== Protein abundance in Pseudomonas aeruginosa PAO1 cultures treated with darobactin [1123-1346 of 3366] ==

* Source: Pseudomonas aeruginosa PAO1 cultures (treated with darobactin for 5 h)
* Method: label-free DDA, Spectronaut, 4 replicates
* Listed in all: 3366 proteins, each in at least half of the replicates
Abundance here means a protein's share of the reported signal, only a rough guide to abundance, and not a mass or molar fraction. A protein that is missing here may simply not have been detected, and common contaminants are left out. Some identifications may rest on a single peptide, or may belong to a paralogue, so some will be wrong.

1123. hisH2 (Imidazole glycerol phosphate synthase subunit HisH 2) [P72138]  100 ppm
1124. lpxD (UDP-3-O-acylglucosamine N-acyltransferase) [Q9HXY6]  100 ppm
1125. PA4218 (Probable transporter) [Q9HWG8]  100 ppm
1126. PA1832 (Probable protease) [Q9I2R3]  100 ppm
1127. lptH (Lipopolysaccharide export system protein LptH) [Q9HVV7]  100 ppm
1128. tagJ (Type VI secretion system accessory component TagJ) [Q9I746]  100 ppm
1129. msbA (ATP-dependent lipid A-core flippase) [Q9HUG8]  100 ppm
1130. ssuD (Alkanesulfonate monooxygenase) [Q9HYG2]  100 ppm
1131. PA3798 (Probable aminotransferase) [Q9HXJ9]  100 ppm
1132. wbpL (Glycosyltransferase WbpL) [G3XD50]  100 ppm
1133. PA4068 (Probable epimerase) [Q9HWW0]  100 ppm
1134. PA0080 (Type VI secretion system lipoprotein TssJ) [Q9I752]  100 ppm
1135. PA4015 (MaoC-like domain-containing protein) [Q9HX12]  100 ppm
1136. PA3828 (Lipopolysaccharide export system permease protein LptF) [Q9HXH4]  100 ppm
1137. PA5209 (CYTH domain-containing protein) [Q9HTY1]  100 ppm
1138. PA2451 (Esterase) [Q9I131]  100 ppm, found in 3 of 4
1139. PA4778 (Uncharacterized HTH-type transcriptional regulator PA4778) [Q9HV30]  100 ppm
1140. PA3795 (Probable oxidoreductase) [Q9HXK2]  100 ppm
1141. PA1068 (Probable heat shock protein (Hsp90 family)) [Q9I4Q6]  100 ppm
1142. dbpA (RNA helicase DbpA) [Q9I663]  100 ppm
1143. PA5190 (Probable nitroreductase) [Q9HTZ9]  100 ppm
1144. aspP (ADP-ribose pyrophosphatase) [Q9HUJ4]  100 ppm
1145. PA4606 (CstA N-terminal domain-containing protein) [Q9HVI3]  100 ppm
1146. PA3081 (DUF1329 domain-containing protein) [Q9HZC7]  100 ppm
1147. fimW (Cyclic-di-GMP receptor FimW) [Q9HUK7]  100 ppm
1148. ccmH (Cytochrome c-type biogenesis protein CcmH) [Q9I3N0]  100 ppm
1149. PA4369 (LemA family protein) [Q9HW33]  100 ppm
1150. PA0769 (DUF4845 domain-containing protein) [Q9I5G6]  100 ppm
1151. lolB (Outer-membrane lipoprotein LolB) [P42812]  100 ppm
1152. lptA (1-acyl-sn-glycerol-3-phosphate acyltransferase) [Q9I7C1]  100 ppm
1153. PA2483 (Luciferase-like domain-containing protein) [Q9I0Z9]  100 ppm
1154. ptsN (Nitrogen regulatory protein) [Q9HVV4]  100 ppm
1155. PA4458 (3-deoxy-D-manno-octulosonate 8-phosphate phosphatase KdsC) [Q9HVV9]  99 ppm
1156. rph (Ribonuclease PH) [P50597]  99 ppm
1157. ilvA1 (L-threonine dehydratase) [Q9I6G0]  99 ppm
1158. prfC (Peptide chain release factor 3) [Q9HXB0]  99 ppm
1159. PA5303 (RidA family protein) [Q9HTQ1]  99 ppm
1160. pssA (CDP-diacylglycerol--glycerol-3-phosphate 3-phosphatidyltransferase) [Q9HVA3]  98 ppm
1161. PA1171 (Probable transglycolase) [Q9I4G6]  98 ppm
1162. PA3199 (YrdC-like domain-containing protein) [Q9HZ41]  98 ppm
1163. hchA (Protein/nucleic acid deglycase HchA) [Q9I4K0]  98 ppm
1164. PA5229 (EVE domain-containing protein) [Q9HTW1]  98 ppm
1165. ligA (DNA ligase) [Q9I3I4]  98 ppm
1166. kynA (Tryptophan 2,3-dioxygenase) [Q9I0Q7]  98 ppm
1167. pvdP (PvdP) [Q9I188]  97 ppm
1168. PA3728 (AAA family ATPase) [Q9HXR4]  97 ppm
1169. PA2379 (Probable oxidoreductase) [Q9I1A0]  97 ppm
1170. hemN (Oxygen-independent coproporphyrinogen III oxidase) [P77915]  97 ppm
1171. purN (Phosphoribosylglycinamide formyltransferase) [Q9I514]  97 ppm
1172. darP (Dual-action ribosomal maturation protein DarP) [Q9HVU8]  97 ppm
1173. PA2411 (Probable thioesterase) [Q9I170]  97 ppm
1174. rpoN (RNA polymerase sigma-54 factor) [P49988]  96 ppm
1175. trmB (tRNA (guanine-N(7)-)-methyltransferase) [Q9I6B3]  96 ppm
1176. nadC (Nicotinate-nucleotide pyrophosphorylase [carboxylating]) [P30819]  96 ppm
1177. trpE (Anthranilate synthase component 1) [P20580]  96 ppm
1178. lepA (Elongation factor 4) [Q9I5G8]  95 ppm
1179. PA3170 (Amidohydrolase-related domain-containing protein) [Q9HZ64]  95 ppm
1180. sodA (Superoxide dismutase [Mn]) [P53652]  95 ppm
1181. PA4657 (Renalase) [Q9HVD5]  95 ppm
1182. PA3896 (Probable 2-hydroxyacid dehydrogenase) [Q9HXB7]  95 ppm
1183. ubiD (3-octaprenyl-4-hydroxybenzoate carboxy-lyase) [Q9HTV3]  95 ppm
1184. PA0277 (Peptidase M48 domain-containing protein) [Q9I6L3]  95 ppm
1185. PA3753 (Uncharacterized protein PA3753) [P40882]  95 ppm
1186. PA2529 (TldD/PmbA family protein) [Q9I0V4]  94 ppm
1187. PA3021 (Lysozyme inhibitor LprI-like N-terminal domain-containing protein) [Q9HZI5]  94 ppm
1188. nadK (NAD kinase) [Q9HZC0]  94 ppm
1189. PA4619 (Probable c-type cytochrome) [Q9HVH2]  94 ppm
1190. rnt (Ribonuclease T) [Q9HY82]  94 ppm
1191. mrcB (Penicillin-binding protein 1B) [G3XD31]  94 ppm
1192. rluC (Ribosomal large subunit pseudouridine synthase C) [Q9HZM9]  94 ppm
1193. rlmE (Ribosomal RNA large subunit methyltransferase E) [P95454]  93 ppm
1194. bioA (Adenosylmethionine-8-amino-7-oxononanoate aminotransferase) [Q9I693]  93 ppm
1195. PA3093 (CN hydrolase domain-containing protein) [Q9HZB5]  93 ppm
1196. PA2345 (FAD/NAD(P)-binding domain-containing protein) [Q9I1D3]  93 ppm
1197. fpvA (Ferripyoverdine receptor) [P48632]  93 ppm
1198. PA0578 (GatB/YqeY domain-containing protein) [Q9I5V9]  92 ppm
1199. algW (Probable periplasmic serine endoprotease DegP-like) [Q9HVX1]  92 ppm
1200. rsfS (Ribosomal silencing factor RsfS) [Q9HX22]  92 ppm
1201. ttcA (tRNA-cytidine(32) 2-sulfurtransferase) [Q9I4E6]  92 ppm
1202. waaF (lipopolysaccharide heptosyltransferase II) [G3XD35]  92 ppm
1203. PA2329 (Probable ATP-binding component of ABC transporter) [Q9I1E9]  92 ppm
1204. PA1203 (Peroxiredoxin) [Q9I4D5]  92 ppm
1205. PA2265 (Gluconate dehydrogenase) [Q9I1K8]  91 ppm
1206. mexI (Probable Resistance-Nodulation-Cell Division (RND) efflux transporter) [Q9HWH4]  91 ppm
1207. PA2983 (Probable tolQ-type transport protein) [Q9HZM1]  91 ppm
1208. pilT (Type IV pilus retractation ATPase PilT) [P24559]  91 ppm
1209. PA2412 (MbtH-like domain-containing protein) [Q9I169]  91 ppm
1210. PA4199 (Probable acyl-CoA dehydrogenase) [Q9HWI2]  91 ppm
1211. speC (ornithine decarboxylase) [Q9HVQ3]  91 ppm
1212. ilvA2 (L-threonine dehydratase) [Q9I418]  91 ppm
1213. flhF (Flagellar biosynthesis protein FlhF) [Q9I3P8]  90 ppm
1214. PA3496 (Leucyl-tRNA synthetase) [Q9HYB3]  90 ppm
1215. PA2764 (AB hydrolase-1 domain-containing protein) [Q9I079]  90 ppm
1216. rluD (Ribosomal large subunit pseudouridine synthase D) [P33640]  90 ppm
1217. PA1807 (Probable ATP-binding component of ABC transporter) [Q9I2T7]  90 ppm
1218. PA1579 (Uncharacterized protein PA1579) [Q9I3D8]  90 ppm
1219. PA1033 (Probable glutathione S-transferase) [Q9I4U1]  90 ppm
1220. ribF (Riboflavin biosynthesis protein) [Q9HVM3]  90 ppm
1221. mnmG (tRNA uridine 5-carboxymethylaminomethyl modification enzyme MnmG) [Q9HT09]  90 ppm
1222. PA0747 (Probable aldehyde dehydrogenase) [Q9I5I2]  90 ppm
1223. PA3483 (DUF4349 domain-containing protein) [Q9HYC6]  90 ppm
1224. PA1047 (Probable esterase) [Q9I4S7]  90 ppm
1225. PA0250 (CBS domain-containing protein) [Q9I6N9]  90 ppm
1226. queA (S-adenosylmethionine:tRNA ribosyltransferase-isomerase) [Q9HXH8]  90 ppm
1227. fdxA (Ferredoxin 1) [Q9HY07]  90 ppm
1228. pilX (Type 4 fimbrial biogenesis protein PilX) [Q9HVM9]  89 ppm
1229. PA4454 (Mce/MlaD domain-containing protein) [Q9HVW3]  89 ppm
1230. erpA (Iron-sulfur cluster insertion protein ErpA) [Q9I5Q6]  89 ppm
1231. PA4133 (cytochrome-c oxidase) [Q9HWP8]  89 ppm
1232. PA5198 (Murein tetrapeptide carboxypeptidase) [Q9HTZ1]  89 ppm
1233. PA4455 (Intermembrane phospholipid transport system permease protein MlaE) [Q9HVW2]  89 ppm
1234. zapA (Cell division protein ZapA) [Q9HTW3]  89 ppm
1235. PA2754 (DUF883 domain-containing protein) [Q9I089]  89 ppm
1236. folA (Dihydrofolate reductase) [Q9I6E3]  89 ppm
1237. xpt (Xanthine phosphoribosyltransferase) [Q9HTQ6]  88 ppm
1238. PA5285 (Transcriptional regulator SutA RNAP-binding domain-containing protein) [Q9HTR9]  88 ppm
1239. PA3972 (Probable acyl-CoA dehydrogenase) [Q9HX44]  88 ppm
1240. pctC (Methyl-accepting chemotaxis protein PctC) [Q9HW93]  88 ppm
1241. dxs (1-deoxy-D-xylulose-5-phosphate synthase) [Q9KGU7]  87 ppm
1242. PA4132 (HTH gntR-type domain-containing protein) [Q9HWP9]  87 ppm
1243. PA0853 (Probable oxidoreductase) [Q9I588]  87 ppm
1244. nuh (Nonspecific ribonucleoside hydrolase) [Q9I6Y9]  87 ppm
1245. PA2491 (Probable oxidoreductase) [Q9I0Z1]  87 ppm
1246. PA4673.15 (Protein kinase domain-containing protein) [C6JW53]  87 ppm
1247. trxB2 (Thioredoxin reductase) [Q9I592]  87 ppm
1248. pvdO (PvdO) [Q9I185]  87 ppm
1249. PA5313 (Probable pyridoxal-dependent aminotransferase) [Q9HTP1]  87 ppm
1250. mraY (Phospho-N-acetylmuramoyl-pentapeptide-transferase) [Q9HVZ8]  87 ppm
1251. kdsD (Arabinose 5-phosphate isomerase KdsD) [Q9HVW0]  87 ppm
1252. PA0926 (Uncharacterized protein) [Q9I531]  87 ppm
1253. lipA (Lipoyl synthase) [Q9HX25]  87 ppm
1254. cpoB (Cell division coordinator CpoB) [G3XDB2]  86 ppm
1255. moeA2 (Molybdopterin molybdenumtransferase) [Q9HZH8]  86 ppm
1256. PA3838 (Probable ATP-binding component of ABC transporter) [Q9HXG6]  86 ppm
1257. PA0473 (Probable glutathione S-transferase) [Q9I645]  86 ppm
1258. dctD (C4-dicarboxylate transport transcriptional regulatory protein DctD) [Q9HU19]  86 ppm
1259. pilE (Type IV pilus non-core minor pilin PilE) [G3XD43]  86 ppm
1260. ribC (Riboflavin synthase) [Q9HWX3]  86 ppm
1261. ptsP (phosphoenolpyruvate--protein phosphotransferase) [G3XD36]  86 ppm
1262. mexH (Probable Resistance-Nodulation-Cell Division (RND) efflux membrane fusion protein) [Q9HWH5]  86 ppm
1263. cynR (Transcriptional regulator CynR) [Q9I261]  86 ppm
1264. amgK (N-acetylmuramate/N-acetylglucosamine kinase) [Q9I5U1]  86 ppm
1265. PA2828 (alanine transaminase) [Q9I015]  86 ppm
1266. lpxO2 (Lipopolysaccharide biosynthetic protein LpxO2) [Q9I522]  85 ppm
1267. minC (Probable septum site-determining protein MinC) [Q9HYZ7]  85 ppm
1268. PA4452 (STAS domain-containing protein) [Q9HVW5]  85 ppm
1269. PA1064 (Lipoprotein) [Q9I4R0]  85 ppm
1270. thiC (Phosphomethylpyrimidine synthase) [Q9HUJ2]  85 ppm
1271. hflD (High frequency lysogenization protein HflD homolog) [Q9I0L1]  85 ppm
1272. fliA (RNA polymerase sigma factor FliA) [P29248]  85 ppm
1273. cysQ (3'(2'),5'-bisphosphate nucleotidase CysQ) [Q9HU14]  84 ppm
1274. PA4998 (Toluene tolerance protein) [Q9HUG7]  84 ppm
1275. PA4960 (Phosphoserine phosphatase) [Q9HUK5]  84 ppm
1276. metH (Methionine synthase) [Q9I2Q2]  84 ppm
1277. A0A0F7KYQ6 (DegP-like protein)  84 ppm
1278. soxA (Sarcosine oxidase alpha subunit) [Q9HTE6]  84 ppm
1279. lolD (Lipoprotein-releasing system ATP-binding protein LolD) [Q9HZL7]  84 ppm
1280. PA3440 (SMc04008-like domain-containing protein) [Q9HYG6]  84 ppm
1281. PA2601 (Probable transcriptional regulator) [Q9I0N6]  84 ppm
1282. ndh (NADH dehydrogenase) [Q9HVN9]  84 ppm
1283. alr (Alanine racemase, biosynthetic) [Q9HUN4]  84 ppm
1284. PA0949 (NAD(P)H dehydrogenase (quinone)) [Q9I509]  83 ppm
1285. PA3441 (Probable molybdopterin-binding protein) [Q9HYG5]  83 ppm
1286. PA2990 (Probable phosphodiesterase) [Q9HZL4]  83 ppm
1287. PA2699 (Amidohydrolase 3 domain-containing protein) [Q9I0E3]  83 ppm
1288. PA2190 (Glucose starvation-inducible protein B) [Q9I1S5]  83 ppm
1289. trmJ (tRNA (cytidine/uridine-2'-O-)-methyltransferase TrmJ) [Q9HXI5]  83 ppm
1290. PA2871 (Acyl-CoA thioesterase II) [Q9HZX5]  83 ppm
1291. PA0664 (Polymer-forming cytoskeletal protein) [Q9I5Q7]  83 ppm
1292. ldh (Leucine dehydrogenase) [Q9HYI7]  83 ppm
1293. trhO (tRNA uridine(34) hydroxylase) [Q9I583]  83 ppm
1294. PA0832 (Metallo-beta-lactamase domain-containing protein) [Q9I5A8]  83 ppm
1295. PA3270 (N-acetyltransferase domain-containing protein) [Q9HYX1]  83 ppm
1296. PA3173 (Probable short-chain dehydrogenase) [Q9HZ61]  83 ppm
1297. fecA (Fe(III) dicitrate transport protein FecA) [Q9HXB2]  82 ppm
1298. hisI (Phosphoribosyl-AMP cyclohydrolase) [Q9HUB7]  82 ppm
1299. PA3726 (YaeQ family protein) [Q9HXR6]  82 ppm
1300. aruH (Arginine--pyruvate transaminase AruH) [Q9HUI9]  82 ppm
1301. PA1791 (Band 7 domain-containing protein) [Q9I2V1]  82 ppm
1302. hldD (ADP-L-glycero-D-manno-heptose-6-epimerase) [Q9HYQ8]  82 ppm, found in 3 of 4
1303. PA4135 (Probable transcriptional regulator) [Q9HWP6]  82 ppm
1304. lgt (Phosphatidylglycerol--prolipoprotein diacylglyceryl transferase) [Q9I6F2]  82 ppm
1305. PA4036 (histidine kinase) [Q9HWZ1]  81 ppm
1306. PA3836 (ABC transporter substrate-binding protein) [Q9HXG8]  81 ppm
1307. mucA (Sigma factor AlgU negative regulatory protein) [P38107]  81 ppm
1308. PA1828 (Probable short-chain dehydrogenase) [Q9I2R7]  81 ppm
1309. chiC (chitinase) [Q9I1H5]  81 ppm
1310. PA3846 (Isochorismatase-like domain-containing protein) [Q9HXG0]  81 ppm
1311. prpD (2-methylcitrate dehydratase) [Q9I5E6]  81 ppm
1312. PA4673.16 (Protein kinase domain-containing protein) [C6JW54]  81 ppm
1313. rluB (Ribosomal large subunit pseudouridine synthase B) [Q9HZ55]  80 ppm
1314. PA3233 (Cyclic nucleotide-binding/CBS domain-containing protein) [Q9HZ07]  80 ppm
1315. thiI (tRNA sulfurtransferase) [Q9HU66]  80 ppm
1316. PA3335 (Class I SAM-dependent methyltransferase) [Q9HYR0]  80 ppm
1317. gloB (Hydroxyacylglutathione hydrolase) [Q9I2T1]  80 ppm
1318. opmD (Probable outer membrane protein) [Q9HWH3]  80 ppm
1319. wbpH (Probable glycosyltransferase WbpH) [G3XD85]  80 ppm
1320. rpe (Ribulose-phosphate 3-epimerase) [Q9I5T1]  80 ppm
1321. PA1504 (Probable transcriptional regulator) [Q9I3K8]  80 ppm
1322. tse4 (Toxin protein Tse4) [Q9I069]  79 ppm
1323. gloA (Lactoylglutathione lyase) [Q9HU72]  79 ppm
1324. PA3347 (STAS domain-containing protein) [Q9HYP8]  79 ppm
1325. PA4923 (Cytokinin riboside 5'-monophosphate phosphoribohydrolase) [P48636]  79 ppm
1326. pchB (Isochorismate pyruvate lyase) [Q51507]  79 ppm
1327. PA3856 (SnoaL-like domain-containing protein) [Q9HXF0]  79 ppm
1328. cpo (Chloroperoxidase) [Q9I0C5]  79 ppm
1329. PA1769 (Putative phosphoenolpyruvate synthase regulatory protein) [Q9I2X0]  79 ppm
1330. rlmB (23S rRNA (guanosine-2'-O-)-methyltransferase RlmB) [Q9HUM8]  78 ppm
1331. pilD (Prepilin leader peptidase/N-methyltransferase) [P22610]  78 ppm
1332. PA3602 (Glutamate synthase domain-containing protein) [Q9HY24]  78 ppm
1333. PA4292 (Phosphate transporter) [Q9HWA8]  78 ppm
1334. ambD (AmbD) [Q9I1H2]  78 ppm
1335. rimP (Ribosome maturation factor RimP) [Q9HV53]  78 ppm
1336. queC (7-cyano-7-deazaguanine synthase) [Q9I4Z2]  78 ppm
1337. fruR (Fructose transport system repressor FruR) [Q9HY54]  77 ppm
1338. PA3461 (Osmoprotectant NAGGN system M42 family peptidase) [Q9HYE5]  77 ppm
1339. mutM (Formamidopyrimidine-DNA glycosylase) [Q9L7T2]  77 ppm
1340. PA5438 (Probable transcriptional regulator) [Q9HTC8]  77 ppm
1341. PA2812 (Probable ATP-binding component of ABC transporter) [Q9I031]  77 ppm
1342. pcm (Protein-L-isoaspartate O-methyltransferase) [P45683]  77 ppm
1343. PA5210 (Probable secretion pathway ATPase) [Q9HTY0]  77 ppm
1344. hflX (GTPase HflX) [Q9HUM1]  77 ppm
1345. PA0394 (Pyridoxal phosphate homeostasis protein) [P24562]  77 ppm
1346. fliO (Flagellar protein FliO) [Q51467]  77 ppm